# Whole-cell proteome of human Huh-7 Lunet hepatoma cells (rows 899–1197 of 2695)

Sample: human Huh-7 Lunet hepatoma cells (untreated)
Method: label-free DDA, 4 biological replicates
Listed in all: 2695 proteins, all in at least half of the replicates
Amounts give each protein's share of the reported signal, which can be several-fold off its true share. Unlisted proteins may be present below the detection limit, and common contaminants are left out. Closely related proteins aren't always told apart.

PFN2 [0.019%]
FAM136A [0.019%]
ELOC [0.019%]
PRKAR2A [0.019%]
RANBP3 [0.019%]
PPP1R7 [0.019%]
TMEM33 [0.019%]
DNPH1 [0.019%]
DNAJC7 [0.019%]
DCTN2 [0.019%]
SCARB2 [0.019%]
NUDT21 [0.019%]
GSS [0.019%]
DDX6 [0.019%]
SNRNP200 [0.019%]
DHX9 [0.019%]
DEK [0.019%]
EML4 [0.019%]
BCAS2 [0.019%]
SEC13 [0.019%]
ADSS2 [0.019%]
SKIC8 [0.018%]
SGTA [0.018%]
BZW2 [0.018%]
SPATS2L [0.018%]
RDH11 [0.018%]
MAN1A1 [0.018%]
SEPTIN9 [0.018%]
ERP44 [0.018%]
CHCHD2/CHCHD2P9 [0.018%]
RANGAP1 [0.018%]
RNH1 [0.018%]
NAPA [0.018%]
TMED2 [0.018%]
FN1 [0.018%]
EIF3H [0.018%]
GNB2 [0.018%]
C11orf54 [0.018%]
SPCS2 [0.018%]
PRPS1 [0.018%]
SQSTM1 [0.018%]
EIF3J [0.018%]
VPS35 [0.018%]
TTLL12 [0.018%]
PAFAH1B2 [0.018%]
BPNT1 [0.018%]
RAB21 [0.018%]
DNAJB11 [0.018%]
PIN1 [0.018%]
LACTB2 [0.018%]
VBP1 [0.018%]
FBL [0.018%]
ARPC5 [0.018%]
COPB1 [0.018%]
IPO4 [0.017%]
FXR1 [0.017%]
ABCB1 [0.017%]
ERO1A [0.017%]
AP1B1 [0.017%]
SLC25A11 [0.017%]
EIF4E [0.017%]
CSNK2A1/CSNK2A3 [0.017%]
SUMO1/SUMO1P1 [0.017%]
SF1 [0.017%]
HTATIP2 [0.017%]
LMAN1 [0.017%]
GCSH [0.017%]
INPP1 [0.017%]
PGRMC2 [0.017%]
ACAA1 [0.017%]
TECR [0.017%]
WDR12 [0.017%]
PCNP [0.017%]
RBM14 [0.017%]
COX7A2 [0.017%]
SF3A2 [0.017%]
CSRP1 [0.017%]
PDHB [0.017%]
NDUFS1 [0.017%]
MESD [0.017%]
PSMD7 [0.017%]
AK1 [0.017%]
PFDN4 [0.017%]
MLEC [0.017%]
GGCT [0.017%]
TMX1 [0.017%]
RPA3 [0.017%]
HINT2 [0.017%]
ICAM1 [0.017%]
GNS [0.017%]
PDXK [0.017%]
DYNC1I2 [0.016%]
MTX2 [0.016%]
SRRM1 [0.016%]
DDX39A [0.016%]
GRPEL1 [0.016%]
B4GAT1 [0.016%]
RTRAF [0.016%]
GLOD4 [0.016%]
APEH [0.016%]
ARPC5L [0.016%]
GORASP2 [0.016%]
UBQLN1 [0.016%]
HNRNPUL1 [0.016%]
ERLIN1 [0.016%]
PC [0.016%]
FIS1 [0.016%]
OTUB1 [0.016%]
AHCYL1 [0.016%]
CBX5 [0.016%]
TMCO1 [0.016%]
NANS [0.016%]
HCFC1 [0.016%]
MCM2 [0.016%]
LRRC47 [0.016%]
DIABLO [0.016%]
DDX1 [0.016%]
SLIRP [0.016%]
JPT2 [0.016%]
LSM3 [0.016%]
HSDL2 [0.016%]
PCYT2 [0.016%]
RCN2 [0.016%]
UFD1 [0.015%]
ARL6IP1 [0.015%]
NDUFS3 [0.015%]
PDHA1 [0.015%]
SRSF11 [0.015%]
ACTR1B [0.015%]
NAPRT [0.015%]
TIMM8B [0.015%]
MYG1 [0.015%]
NUP62 [0.015%]
ATP1B3 [0.015%]
EWSR1 [0.015%]
PACSIN2 [0.015%]
RAB18 [0.015%]
LUC7L2 [0.015%]
MYCBP [0.015%]
PAK2 [0.015%]
AGFG1 [0.015%]
ATP6V1G1/ATP6V1G2 [0.015%]
ACOT13 [0.015%]
XPO5 [0.015%]
SCYL2 [0.015%]
PPID [0.015%]
ATP6V1C1 [0.015%]
DLST [0.015%]
HSPA4L [0.015%]
ACTL6A [0.015%]
DYNC1H1 [0.015%]
TXNDC12 [0.015%]
RARS1 [0.015%]
GRK2 [0.015%]
COPS3 [0.015%]
THRAP3 [0.015%]
MAP2K2 [0.015%]
ITM2B [0.015%]
PFDN6 [0.015%]
SPCS3 [0.015%]
FAM3C [0.015%]
AP2B1 [0.015%]
F11R [0.015%]
TOMM34 [0.015%]
SLC25A10 [0.015%]
SNW1 [0.015%]
ENOPH1 [0.014%]
LIN28B [0.014%]
GRWD1 [0.014%]
UBXN1 [0.014%]
BLVRB [0.014%]
UBE2I [0.014%]
KIF5B [0.014%]
SH3GL1 [0.014%]
CLPTM1 [0.014%]
PRPF8 [0.014%]
PYM1 [0.014%]
MCM7 [0.014%]
MCM5 [0.014%]
TFAM [0.014%]
EPHX1 [0.014%]
ABHD10 [0.014%]
GLS [0.014%]
NGDN [0.014%]
ACP1 [0.014%]
ATAD3B [0.014%]
SRPRB [0.014%]
SNX2 [0.014%]
VAPB [0.014%]
GIGYF2 [0.014%]
MTA2 [0.014%]
SMAP [0.014%]
ADK [0.014%]
SF3B6 [0.014%]
STAT1 [0.014%]
ST6GAL1 [0.014%]
GBA1 [0.014%]
DUSP3 [0.014%]
CHD4 [0.014%]
RRM2 [0.014%]
DAP3 [0.014%]
ADD1 [0.014%]
SEC11A [0.013%]
PAM16 [0.013%]
GPD2 [0.013%]
HIGD1A [0.013%]
MRPL43 [0.013%]
NDUFAF3 [0.013%]
ADI1 [0.013%]
SNX3 [0.013%]
UBA6 [0.013%]
TIMM44 [0.013%]
FABP3 [0.013%]
MFSD10 [0.013%]
PTGR1 [0.013%]
RIOX2 [0.013%]
UBE2G1 [0.013%]
FKBP3 [0.013%]
NDUFB10 [0.013%]
SEC24A [0.013%]
DCXR [0.013%]
DDAH2 [0.013%]
LPCAT3 [0.013%]
PRPF31 [0.013%]
PPA2 [0.013%]
LUC7L3 [0.013%]
HP1BP3 [0.013%]
HNRNPH2 [0.013%]
BCLAF1 [0.013%]
ACOX1 [0.013%]
ATP5MK [0.013%]
TIAL1 [0.013%]
DNAJC19 [0.013%]
SLC16A1 [0.013%]
UBE2V2 [0.013%]
PPM1G [0.013%]
UPF1 [0.013%]
DIAPH1 [0.013%]
PDZK1/PDZK1P1 [0.013%]
DNAJC9 [0.013%]
DHFR [0.013%]
SARDH [0.013%]
GPS1 [0.013%]
NCLN [0.013%]
ATG4B [0.013%]
SUPT5H [0.013%]
PFKL [0.013%]
SBDS [0.013%]
CTSA [0.013%]
EEA1 [0.013%]
STX7 [0.013%]
UROD [0.013%]
FUS [0.013%]
SORD [0.012%]
SEC24C [0.012%]
EPPK1 [0.012%]
COPS4 [0.012%]
NUP50 [0.012%]
COX6B1 [0.012%]
RTCB [0.012%]
ATAD3A [0.012%]
MAVS [0.012%]
RAB5B [0.012%]
SRPRA [0.012%]
NRAS [0.012%]
DDX46 [0.012%]
PSMG1 [0.012%]
UMPS [0.012%]
ARF6 [0.012%]
TUBA1C [0.012%]
PIN4 [0.012%]
PEA15 [0.012%]
THOP1 [0.012%]
GFM1 [0.012%]
PPP2R2A [0.012%]
CHTOP [0.012%]
NMT1 [0.012%]
RAVER1 [0.012%]
TM9SF3 [0.012%]
MPC2 [0.012%]
CAMK2D [0.012%]
CFL2 [0.012%]
AGFG2 [0.012%]
SNX5 [0.012%]
H1-0 [0.012%]
ZC3H15 [0.012%]
LTA4H [0.012%]
MYL12A/MYL12B/MYL9 [0.012%]
ME2 [0.012%]
METAP2 [0.012%]
GYG1 [0.012%]
GLB1 [0.012%]
GLG1 [0.012%]
IARS2 [0.012%]
ISOC2 [0.012%]
SCCPDH [0.012%]
FAM162A [0.012%]
NFU1 [0.012%]
ATOX1 [0.012%]